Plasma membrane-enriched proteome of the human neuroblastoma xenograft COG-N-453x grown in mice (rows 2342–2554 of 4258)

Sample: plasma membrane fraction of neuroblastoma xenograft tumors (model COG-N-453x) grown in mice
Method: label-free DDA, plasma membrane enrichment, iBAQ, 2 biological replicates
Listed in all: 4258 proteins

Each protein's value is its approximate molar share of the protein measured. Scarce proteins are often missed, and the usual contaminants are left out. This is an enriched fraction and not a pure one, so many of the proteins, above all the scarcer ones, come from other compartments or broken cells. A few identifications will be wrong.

Type 2 lactosamine alpha-2,3-sialyltransferase (ST3GAL6): 16 ppm, known location: Golgi; Tripeptidyl-peptidase 1 (TPP1): 16 ppm, known location: lysosome and melanosome; Hepatocyte growth factor-regulated tyrosine kinase substrate (HGS): 16 ppm, known location: cytoplasm and early endosome membrane; TraB domain-containing protein (TRABD): 16 ppm; eIF5-mimic protein 1 (BZW2): 16 ppm, known location: cytoplasm; BTB/POZ domain-containing protein KCTD12 (KCTD12): 16 ppm, known location: presynaptic cell membrane and postsynaptic cell membrane; Transmembrane protein 108 (TMEM108): 16 ppm, known location: membrane and postsynaptic density; Heterogeneous nuclear ribonucleoprotein R (HNRNPR): 16 ppm, known location: nucleus and microsome; Probable cytosolic iron-sulfur protein assembly protein CIAO1 (CIAO1): 16 ppm, known location: cytoplasm.
Oxysterol-binding protein 1 (OSBP): 16 ppm, known location: cytoplasm and cytosol; Solute carrier family 49 member 4 (SLC49A4): 16 ppm, known location: lysosome; Phosphatidate cytidylyltransferase, mitochondrial (TAMM41): 16 ppm, known location: mitochondrion; Rab-like protein 3 (RABL3): 16 ppm; Clathrin light chain B (CLTB): 16 ppm, known location: cytoplasmic vesicle membrane and membrane; Netrin receptor UNC5A (UNC5A): 16 ppm, known location: cell membrane and membrane raft; Protein phosphatase 1 regulatory subunit 14B (PPP1R14B): 16 ppm, known location: cytoplasm; Organic cation/carnitine transporter 2 (SLC22A5): 16 ppm, known location: cell membrane and apical cell membrane; Myosin regulatory light polypeptide 9 (MYL9): 16 ppm, known location: cytoplasm and cytoskeleton.
Negative elongation factor C/D (NELFCD): 16 ppm, known location: nucleus; Pancreatic progenitor cell differentiation and proliferation factor (PPDPF): 16 ppm; Small ribosomal subunit protein mS35 (MRPS35): 16 ppm, known location: mitochondrion; Protocadherin beta-2 (PCDHB2): 16 ppm, known location: cell membrane; Glucose-6-phosphate 1-dehydrogenase (G6PD): 16 ppm, known location: cytoplasm and cytosol; Ribonuclease H2 subunit B (RNASEH2B): 16 ppm, known location: nucleus; Protein phosphatase 1A (PPM1A): 16 ppm, known location: nucleus and cytoplasm; Phosducin-like protein 3 (PDCL3): 16 ppm, known location: cytoplasm and perinuclear region; Alpha/beta hydrolase domain-containing protein 17A (ABHD17A): 16 ppm, known location: cell membrane and endosome membrane.
Actin-binding protein WASF2 (WASF2): 16 ppm, known location: cytoplasm and cytoskeleton; Inosine triphosphate pyrophosphatase (ITPA): 16 ppm, known location: cytoplasm; Large ribosomal subunit protein mL43 (MRPL43): 16 ppm, known location: mitochondrion; G-protein-signaling modulator 1 (GPSM1): 16 ppm, known location: cytoplasm and cytosol; Serine/threonine-protein kinase 24 (STK24): 16 ppm, known location: cytoplasm and nucleus; Zinc finger CCCH-type antiviral protein 1-like (ZC3HAV1L): 16 ppm; Stalled ribosome sensor GCN1 (GCN1): 16 ppm, known location: cytoplasm; Centrosomal protein of 170 kDa (CEP170): 15 ppm, known location: cytoplasm and cytoskeleton; Retinal rod rhodopsin-sensitive cGMP 3',5'-cyclic phosphodiesterase subunit delta (PDE6D): 15 ppm, known location: cytoplasm and cytosol.
Tyrosine-protein phosphatase non-receptor type substrate 1 (SIRPA): 15 ppm, known location: membrane; Signal transducer and activator of transcription 1-alpha/beta (STAT1): 15 ppm, known location: cytoplasm and nucleus; Stromal interaction molecule 2 (STIM2): 15 ppm, known location: endoplasmic reticulum; Motile sperm domain-containing protein 2 (MOSPD2): 15 ppm, known location: endoplasmic reticulum; 5-hydroxymethyl-dUMP N-hydrolase (DNPH1): 15 ppm, known location: cytoplasm and nucleus; Replication factor C subunit 5 (RFC5): 15 ppm, known location: nucleus; Protein ZNRD2 (ZNRD2): 15 ppm, known location: cytoplasm; Core histone macro-H2A.2 (MACROH2A2): 15 ppm, known location: nucleus and chromosome; Na(+)/H(+) exchange regulatory cofactor NHE-RF2 (NHERF2): 15 ppm, known location: endomembrane system and nucleus.
CCHC-type zinc finger nucleic acid binding protein (CNBP): 15 ppm, known location: nucleus and cytoplasm; Inactive C-alpha-formylglycine-generating enzyme 2 (SUMF2): 15 ppm, known location: endoplasmic reticulum; Structural maintenance of chromosomes protein 3 (SMC3): 15 ppm, known location: nucleus and chromosome; Protein cholesin (CHLSN): 15 ppm, known location: secreted; RNA 2'-O-methyltransferase FBLL1 (FBLL1): 15 ppm, known location: nucleus and nucleolus; RNA-binding protein FXR1 (FXR1): 15 ppm, known location: cytoplasm and cytoplasmic ribonucleoprotein granule; High mobility group protein HMG-I/HMG-Y (HMGA1): 15 ppm, known location: nucleus and chromosome; tRNA methyltransferase 10 homolog C (TRMT10C): 15 ppm, known location: mitochondrion; Tumor protein D52 (TPD52): 15 ppm.
Neutral cholesterol ester hydrolase 1 (NCEH1): 15 ppm, known location: cell membrane and microsome; eIF5-mimic protein 2 (BZW1): 15 ppm; Serine/threonine-protein phosphatase 2A 56 kDa regulatory subunit gamma isoform (PPP2R5C): 15 ppm, known location: nucleus and chromosome; Beta-1,4-glucuronyltransferase 1 (B4GAT1): 15 ppm, known location: Golgi; Replication protein A 32 kDa subunit (RPA2): 15 ppm, known location: nucleus and pml body; Signal peptide peptidase-like 2B (SPPL2B): 15 ppm, known location: cell membrane and Golgi; Retinoid-inducible serine carboxypeptidase (SCPEP1): 15 ppm, known location: secreted; Tyrosine-protein kinase CSK (CSK): 15 ppm, known location: cytoplasm and cell membrane; Bcl-2 homologous antagonist/killer (BAK1): 15 ppm, known location: mitochondrion.
Epidermal growth factor receptor substrate 15-like 1 (EPS15L1): 15 ppm, known location: cell membrane and nucleus; Antithrombin-III (SERPINC1): 15 ppm, known location: secreted and extracellular space; Mitochondrial import inner membrane translocase subunit Tim10 B (TIMM10B): 15 ppm, known location: mitochondrion; DNA topoisomerase 2-alpha (TOP2A): 15 ppm, known location: cytoplasm and nucleus; Cation-independent mannose-6-phosphate receptor (IGF2R): 15 ppm, known location: Golgi and endosome membrane; Acid ceramidase (ASAH1): 15 ppm, known location: lysosome and secreted; Regulator of G-protein signaling 19 (RGS19): 15 ppm, known location: membrane; PHD finger protein 6 (PHF6): 15 ppm, known location: nucleus and nucleolus; Mitochondrial-processing peptidase subunit alpha (PMPCA): 15 ppm, known location: mitochondrion.
N-alpha-acetyltransferase 10 (NAA10): 15 ppm, known location: cytoplasm and nucleus; Serine/arginine-rich splicing factor 1 (SRSF1): 15 ppm, known location: cytoplasm and nucleus; Nucleoporin SEH1 (SEH1L): 15 ppm, known location: chromosome and centromere; Excitatory amino acid transporter 1 (SLC1A3): 15 ppm, known location: cell membrane; Syntaxin-binding protein 5 (STXBP5): 15 ppm, known location: cytoplasm and cell membrane; Protein enabled homolog (ENAH): 15 ppm, known location: cytoplasm and cytoskeleton; Histone-arginine methyltransferase CARM1 (CARM1): 15 ppm, known location: nucleus and cytoplasm; Lysosomal alpha-glucosidase (GAA): 15 ppm, known location: lysosome; Large ribosomal subunit protein mL40 (MRPL40): 15 ppm, known location: mitochondrion.
Ubiquitin-conjugating enzyme E2 R2 (UBE2R2): 15 ppm; Solute carrier family 22 member 17 (SLC22A17): 15 ppm, known location: cell membrane and vacuole; Vesicle transport protein USE1 (USE1): 15 ppm, known location: endoplasmic reticulum; Prolyl 3-hydroxylase 3 (P3H3): 15 ppm, known location: endoplasmic reticulum; Solute carrier family 12 member 4 (SLC12A4): 15 ppm, known location: cell membrane; DnaJ homolog subfamily C member 9 (DNAJC9): 15 ppm, known location: nucleus and cytoplasm; Cyclin-Y-like protein 1 (CCNYL1): 15 ppm, known location: cell membrane; P2X purinoceptor 4 (P2RX4): 15 ppm, known location: cell membrane and lysosome; Serine/threonine-protein phosphatase PP1-alpha catalytic subunit (PPP1CA): 15 ppm, known location: cytoplasm and nucleus.
Transmembrane protein 50B (TMEM50B): 15 ppm, known location: endoplasmic reticulum and Golgi; Sodium-coupled neutral amino acid transporter 7 (SLC38A7): 14 ppm, known location: lysosome and cell projection; Exosome complex exonuclease RRP44 (DIS3): 14 ppm, known location: cytoplasm and nucleus; Dual specificity mitogen-activated protein kinase kinase 6 (MAP2K6): 14 ppm, known location: nucleus and cytoplasm; CXXC motif containing zinc binding protein (CZIB): 14 ppm; Tryptophan--tRNA ligase, cytoplasmic (WARS1): 14 ppm, known location: cytoplasm; Calpain-2 catalytic subunit (CAPN2): 14 ppm, known location: cytoplasm and cell membrane; Guanine nucleotide-binding protein subunit alpha-14 (GNA14): 14 ppm; Protein-L-histidine N-pros-methyltransferase (METTL9): 14 ppm, known location: endoplasmic reticulum and mitochondrion.
Complex I intermediate-associated protein 30, mitochondrial (NDUFAF1): 14 ppm, known location: mitochondrion; m-AAA protease-interacting protein 1, mitochondrial (MAIP1): 14 ppm, known location: mitochondrion; Guanidinoacetate N-methyltransferase (GAMT): 14 ppm; Integrin alpha-3 (ITGA3): 14 ppm, known location: cell membrane and cell projection; Glutaredoxin-3 (GLRX3): 14 ppm, known location: cytoplasm and cytosol; V-type proton ATPase subunit d 2 (ATP6V0D2): 14 ppm; LIX1-like protein (LIX1L): 14 ppm; Ras-related protein Rab-9B (RAB9B): 14 ppm, known location: cell membrane and cytoplasmic vesicle; Thioredoxin reductase 1, cytoplasmic (TXNRD1): 14 ppm, known location: cytoplasm and nucleus.
WD repeat-containing protein 82 (WDR82): 14 ppm, known location: nucleus and chromosome; Eukaryotic translation initiation factor 3 subunit A (EIF3A): 14 ppm, known location: cytoplasm; Serine/threonine-protein phosphatase 2A 56 kDa regulatory subunit delta isoform (PPP2R5D): 14 ppm, known location: cytoplasm and nucleus; SWI/SNF-related matrix-associated actin-dependent regulator of chromatin subfamily B member 1 (SMARCB1): 14 ppm, known location: nucleus; Amyloid beta precursor like protein 1 (APLP1): 14 ppm, known location: cell membrane and cytoplasm; ATP-dependent 6-phosphofructokinase, platelet type (PFKP): 14 ppm, known location: cytoplasm; Sterol regulatory element-binding protein cleavage-activating protein (SCAP): 14 ppm, known location: endoplasmic reticulum and Golgi; Small ribosomal subunit protein mS29 (DAP3): 14 ppm, known location: mitochondrion; Protein NCBP2AS2 (NCBP2AS2): 14 ppm.
Metaxin-3 (MTX3): 14 ppm, known location: mitochondrion; Sarcoplasmic/endoplasmic reticulum calcium ATPase regulator ARLN (ARLN): 14 ppm, known location: endoplasmic reticulum; Erythroid membrane-associated protein (ERMAP): 14 ppm, known location: cell membrane and cytoplasm; Arf-GAP with GTPase, ANK repeat and PH domain-containing protein 3 (AGAP3): 14 ppm, known location: cytoplasm; Receptor expression-enhancing protein 1 (REEP1): 14 ppm, known location: membrane and mitochondrion; Far upstream element-binding protein 1 (FUBP1): 14 ppm, known location: nucleus; Arf-GAP domain and FG repeat-containing protein 1 (AGFG1): 14 ppm, known location: nucleus and cytoplasmic vesicle; Cadherin-24 (CDH24): 14 ppm, known location: cell membrane; C-Jun-amino-terminal kinase-interacting protein 4 (SPAG9): 14 ppm, known location: cytoplasm and perinuclear region.
Peroxisomal membrane protein PEX14 (PEX14): 14 ppm, known location: peroxisome; Splicing factor 3B subunit 5 (SF3B5): 14 ppm, known location: nucleus; Signal peptide peptidase-like 3 (SPPL3): 14 ppm, known location: endoplasmic reticulum and Golgi; Large ribosomal subunit protein mL38 (MRPL38): 14 ppm, known location: mitochondrion; Cadherin-11 (CDH11): 14 ppm, known location: cell membrane; Integrin beta-5 (ITGB5): 14 ppm, known location: cell membrane; Acyl-protein thioesterase 2 (LYPLA2): 14 ppm, known location: cytoplasm; Mitochondrial cardiolipin hydrolase (PLD6): 14 ppm, known location: mitochondrion and Golgi; Peptidyl-prolyl cis-trans isomerase FKBP14 (FKBP14): 14 ppm, known location: endoplasmic reticulum.
Desmin (DES): 14 ppm, known location: cytoplasm and myofibril; Tetraspanin-5 (TSPAN5): 14 ppm, known location: cell membrane; Eukaryotic translation initiation factor 4 gamma 2 (EIF4G2): 14 ppm; 5'-AMP-activated protein kinase subunit gamma-1 (PRKAG1): 14 ppm; Serum paraoxonase/lactonase 3 (PON3): 14 ppm, known location: secreted and extracellular space; 26S proteasome non-ATPase regulatory subunit 9 (PSMD9): 14 ppm; Activin receptor type-1B (ACVR1B): 14 ppm, known location: cell membrane; Putative heat shock protein HSP 90-beta 4 (HSP90AB4P): 14 ppm, known location: cytoplasm; Beta-1,3-glucosyltransferase (B3GLCT): 14 ppm, known location: endoplasmic reticulum.
Transmembrane protein with metallophosphoesterase domain (TMPPE): 14 ppm, known location: membrane; ATP-dependent DNA helicase Q1 (RECQL): 14 ppm, known location: nucleus; Isovaleryl-CoA dehydrogenase, mitochondrial (IVD): 13 ppm, known location: mitochondrion; Iron-sulfur clusters transporter ABCB7, mitochondrial (ABCB7): 13 ppm, known location: mitochondrion; Transcription elongation factor A protein 1 (TCEA1): 13 ppm, known location: nucleus; Junctional adhesion molecule B (JAM2): 13 ppm, known location: cell membrane and cell junction; Cytochrome c oxidase assembly protein COX11, mitochondrial (COX11): 13 ppm, known location: mitochondrion; Palmitoyltransferase ZDHHC20 (ZDHHC20): 13 ppm, known location: Golgi and cell membrane; Putative peptidyl-tRNA hydrolase PTRHD1 (PTRHD1): 13 ppm.
Zinc finger Ran-binding domain-containing protein 2 (ZRANB2): 13 ppm, known location: nucleus; Complex I assembly factor TMEM126B, mitochondrial (TMEM126B): 13 ppm, known location: mitochondrion; Glucosaminyl-phosphatidylinositol-acyltransferase PIGW (PIGW): 13 ppm, known location: endoplasmic reticulum; Ribosomal L1 domain-containing protein 1 (RSL1D1): 13 ppm, known location: nucleus and nucleolus; Golgi reassembly-stacking protein 2 (GORASP2): 13 ppm, known location: Golgi and endoplasmic reticulum; 26S proteasome non-ATPase regulatory subunit 14 (PSMD14): 13 ppm; Dynactin subunit 4 (DCTN4): 13 ppm, known location: cytoplasm and cytoskeleton; Sarcolemmal membrane-associated protein (SLMAP): 13 ppm, known location: cell membrane and sarcolemma; Protocadherin gamma-C4 (PCDHGC4): 13 ppm, known location: cell membrane.
Polyamine-transporting ATPase 13A3 (ATP13A3): 13 ppm, known location: recycling endosome membrane and early endosome membrane; Phosphoribosyltransferase domain-containing protein 1 (PRTFDC1): 13 ppm; Nuclear pore complex protein Nup205 (NUP205): 13 ppm, known location: nucleus and nuclear pore complex; Gamma-aminobutyric acid receptor subunit alpha-3 (GABRA3): 13 ppm, known location: postsynaptic cell membrane and cell membrane; Splicing factor 3A subunit 3 (SF3A3): 13 ppm, known location: nucleus; NudC domain-containing protein 1 (NUDCD1): 13 ppm, known location: cytoplasm and nucleus; Solute carrier family 12 member 6 (SLC12A6): 13 ppm, known location: cell membrane and basolateral cell membrane; Consortin (CNST): 13 ppm, known location: cell membrane and Golgi; UDP-glucuronic acid decarboxylase 1 (UXS1): 13 ppm, known location: Golgi.
F-box/LRR-repeat protein 2 (FBXL2): 13 ppm, known location: membrane; NHS-like protein 2 (NHSL2): 13 ppm; Striatin-3 (STRN3): 13 ppm, known location: cytoplasm and membrane; Phosphatidylinositol-binding clathrin assembly protein (PICALM): 13 ppm, known location: cell membrane and membrane; Vang-like protein 1 (VANGL1): 13 ppm, known location: cell membrane; Neuropilin and tolloid-like protein 2 (NETO2): 13 ppm, known location: membrane; Protein FAM163A (FAM163A): 13 ppm, known location: membrane; Monocarboxylate transporter 8 (SLC16A2): 13 ppm, known location: cell membrane and apical cell membrane; BOS complex subunit TMEM147 (TMEM147): 13 ppm, known location: endoplasmic reticulum and nucleus.
Equilibrative nucleoside transporter 4 (SLC29A4): 13 ppm, known location: cell membrane and apical cell membrane; Tetratricopeptide repeat protein 9B (TTC9B): 13 ppm; Histone chaperone ASF1A (ASF1A): 13 ppm, known location: nucleus and chromosome; Putative protein-lysine deacylase ABHD14B (ABHD14B): 13 ppm, known location: cytoplasm and nucleus; Multifunctional protein CAD (CAD): 13 ppm, known location: cytoplasm and nucleus; U5 small nuclear ribonucleoprotein 200 kDa helicase (SNRNP200): 13 ppm, known location: nucleus; Protein unc-119 homolog B (UNC119B): 13 ppm, known location: cell projection and cilium; Torsin-1B (TOR1B): 13 ppm, known location: endoplasmic reticulum and nucleus; Neuroblast differentiation-associated protein AHNAK (AHNAK): 13 ppm, known location: nucleus.
DNA mismatch repair protein Msh6 (MSH6): 13 ppm, known location: nucleus and chromosome; Band 4.1-like protein 5 (EPB41L5): 13 ppm, known location: cytoplasm and cell junction; Deoxycytidine kinase (DCK): 13 ppm, known location: nucleus; Coronin-1B (CORO1B): 13 ppm, known location: cytoplasm and cytoskeleton; Cellular retinoic acid-binding protein 2 (CRABP2): 13 ppm, known location: cytoplasm and endoplasmic reticulum; Twinfilin-1 (TWF1): 13 ppm, known location: cytoplasm and cytoskeleton; Echinoderm microtubule-associated protein-like 4 (EML4): 13 ppm, known location: cytoplasm and cytoskeleton; Rho GTPase-activating protein 12 (ARHGAP12): 13 ppm; A-kinase anchor protein 1, mitochondrial (AKAP1): 13 ppm, known location: mitochondrion.
Exportin-T (XPOT): 13 ppm, known location: nucleus and cytoplasm; Solute carrier family 2, facilitated glucose transporter member 3 (SLC2A3): 13 ppm, known location: cell membrane and perikaryon; Trimeric intracellular cation channel type B (TMEM38B): 13 ppm, known location: endoplasmic reticulum; Adaptin ear-binding coat-associated protein 1 (NECAP1): 13 ppm, known location: cytoplasmic vesicle and clathrin-coated vesicle membrane; Vacuolar protein-sorting-associated protein 25 (VPS25): 13 ppm, known location: cytoplasm and endosome membrane; Glutamate receptor ionotropic, delta-1 (GRID1): 13 ppm, known location: postsynaptic cell membrane; Heparan-sulfate 6-O-sulfotransferase 1 (HS6ST1): 13 ppm, known location: membrane; Filamin-B (FLNB): 13 ppm, known location: cytoplasm and cell cortex; Ubiquitin carboxyl-terminal hydrolase isozyme L3 (UCHL3): 13 ppm, known location: cytoplasm.
Protein FAM210B, mitochondrial (FAM210B): 13 ppm, known location: mitochondrion; Serine/threonine-protein kinase 11-interacting protein (STK11IP): 13 ppm, known location: cytoplasm; Mitogen-activated protein kinase 3 (MAPK3): 13 ppm, known location: cytoplasm and nucleus; Cullin-1 (CUL1): 13 ppm; Biglycan (BGN): 12 ppm, known location: secreted and extracellular space; Malignant fibrous histiocytoma-amplified sequence 1 (MFHAS1): 12 ppm, known location: cytoplasm.